== Regulatory associated protein of MTOR, complex 1 (Rptor), Rattus norvegicus ==

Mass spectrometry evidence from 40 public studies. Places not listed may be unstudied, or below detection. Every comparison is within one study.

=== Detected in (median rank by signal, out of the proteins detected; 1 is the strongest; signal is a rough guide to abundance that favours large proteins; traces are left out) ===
neurointermediate lobe of pituitary [rank 1500 of 7400 (2 studies, 1200 to 1800)]
medial prefrontal cortex [rank 1300 of 4500 (1 study)]
frontal cortex [rank 1900 of 5800 (2 studies, 1300 to 2400)]
heart primordium [rank 2500 of 7200 (1 study)]
brain [rank 1800 of 3900 (3 studies, 1500 to 2900)]
hippocampus [rank 2100 of 5200 (6 studies, 1500 to 3100)]
kidney [rank 2600 of 7600 (2 studies, 2200 to 3000)]
medial amygdala [rank 2100 of 4500 (1 study)]
primitive heart tube [rank 2600 of 7100 (1 study)]
cortical neurons [rank 2200 of 4700 (1 study)]
INS-1E cells [rank 3200 of 10000 (1 study)]
nucleus accumbens [rank 2500 of 5900 (2 studies, 1900 to 3100)]
spinal cord [rank 2700 of 6700 (2 studies, 2200 to 3100)]
R28 cells [rank 2300 of 4200 (1 study)]
heart [rank 2800 of 5500 (4 studies, 2100 to 4300)]
prostate [rank 2400 of 3900 (1 study)]
cardiomyocytes [rank 2800 of 5500 (1 study)]
PC12 cells [rank 2400 of 3900 (1 study)]
heart left ventricle [rank 2200 of 3400 (1 study)]
neocortex [rank 2200 of 3300 (1 study)]
INS-1 cells [rank 2800 of 5000 (1 study)]
cerebellum molecular layer [rank 2900 of 5100 (1 study)]
trigeminal ganglion [rank 2900 of 4800 (1 study)]
cerebellar white matter [rank 3000 of 4900 (1 study)]
left ventricle [rank 3300 of 5400 (1 study)]
cultured neuronal cells [rank 3600 of 6300 (1 study)]
left atrium [rank 3600 of 5600 (1 study)]
NR8383 cells [rank 3700 of 6000 (1 study)]
right atrium [rank 3700 of 5700 (1 study)]
right ventricle [rank 3600 of 5300 (1 study)]
bone marrow mesenchymal stromal cells [rank 4600 of 7300 (1 study)]

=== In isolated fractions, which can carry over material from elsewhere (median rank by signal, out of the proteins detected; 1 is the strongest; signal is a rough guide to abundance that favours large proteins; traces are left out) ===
INS-1E cells, cytoplasm [rank 1500 of 6800 (1 study)]
frontal cortex, synaptosomes [rank 1600 of 6700 (1 study)]

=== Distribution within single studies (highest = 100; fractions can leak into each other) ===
fractions of INS-1E cells: cytoplasm 100, whole 33, nucleus 22, membranes 12

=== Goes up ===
7-day myotubes vs undifferentiated myoblasts [membrane-enriched fraction of rat L6 myoblast cell line differentiated into myotubes]: 1.4-fold (n=3)

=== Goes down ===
Torin1 vs untreated, Fam134a knockout [rat RCS chondrosarcoma cells]: 1.5-fold (n=4)

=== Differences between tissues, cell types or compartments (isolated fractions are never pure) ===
cytoplasm vs total lysate [Rattus norvegicus INS-1E cells]: 2.4-fold higher (n=3)
membrane fraction vs total lysate [Rattus norvegicus INS-1E cells]: 3.3-fold lower (n=3)

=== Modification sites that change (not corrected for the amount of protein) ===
S719 phosphorylation (D3ZDU2): aripiprazole vs untreated [differentiated rat L6 myotubes]: quantified only in aripiprazole (n=4)
S719 phosphorylation (D3ZDU2): hyperosmotic stress vs untreated [differentiated rat L6 myotubes]: 2.8-fold higher (n=3)
S721 phosphorylation (D3ZDU2): hyperosmotic stress vs untreated [differentiated rat L6 myotubes]: 2.8-fold higher (n=3)
S722 phosphorylation (D3ZDU2): DNP vs untreated [differentiated rat L6 myotubes]: 2.1-fold higher (n=4)
S722 phosphorylation (D3ZDU2): aripiprazole vs untreated [differentiated rat L6 myotubes]: 3.2-fold higher (n=4)
S722 phosphorylation (D3ZDU2): thapsigargin vs untreated [differentiated rat L6 myotubes]: 1.8-fold higher (n=4)
S722 phosphorylation (D3ZDU2): hyperosmotic stress vs untreated [differentiated rat L6 myotubes]: 2.7-fold higher (n=3)